## LOC123097138 (Protein transport protein SEC23) in Triticum aestivum

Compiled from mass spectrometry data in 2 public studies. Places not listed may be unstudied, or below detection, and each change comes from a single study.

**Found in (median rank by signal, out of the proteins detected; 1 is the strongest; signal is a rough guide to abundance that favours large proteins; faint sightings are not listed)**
• root: no. 430 of 6100 (1 study)
• leaf: no. 1800 of 4100 (1 study)

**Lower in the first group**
• drought (20% PEG-6000, 8 days) vs control, in leaves of hydroponically grown wheat seedlings (cultivar Leningradskaya 6): 1.6x (n=3)